**bdhA (3-hydroxybutyrate dehydrogenase) in Pseudomonas putida**

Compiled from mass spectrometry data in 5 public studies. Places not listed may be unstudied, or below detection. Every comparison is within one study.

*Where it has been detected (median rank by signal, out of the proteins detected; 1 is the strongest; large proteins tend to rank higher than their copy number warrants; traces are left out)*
  cultured cells [no. 1200 of 2200 (1 study)]

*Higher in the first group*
  gacA deletion vs parent strain — engineered Pseudomonas putida KT2440 strain 2162 cells — 3.6-fold (n=4)
  isoprenol vs no isoprenol — Pseudomonas putida KT2440 strain HGL0640 cultured in M9 glucose medium — quantified only in 0640 isoprenol (n=3)
  2 g/L isoprenol vs glucose — Pseudomonas putida KT2440 wild-type cells carrying plasmid pTE518 — quantified only in 2 g/L isoprenol (n=2)
  24 h vs 8 h in deepwell plates — Pseudomonas putida KT2440 engineered strain 2595 — 2.4-fold (n=3)
  48 h vs 8 h in deepwell plates — Pseudomonas putida KT2440 engineered strain 2595 — 3.2-fold (n=3)
  24 h vs 8 h in tubes — Pseudomonas putida KT2440 engineered strain 2595 — 2.4-fold (n=3)
  48 h vs 8 h in tubes — Pseudomonas putida KT2440 engineered strain 2595 — 3.4-fold (n=3)

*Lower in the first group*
  2-aminoethylphosphonate as sole phosphorus source vs low phosphate — membrane-enriched fraction of cultured Pseudomonas putida BIRD-1 ΔaepXVW mutant cells — 2.9-fold (n=3)
  0.5 uM PQQ vs DMSO, start-phase culture — Pseudomonas putida KT2440 cells — quantified only in DMSO start (n=4)
  50 uM PQQ vs DMSO, start-phase culture — Pseudomonas putida KT2440 cells — 8.5-fold (n=4)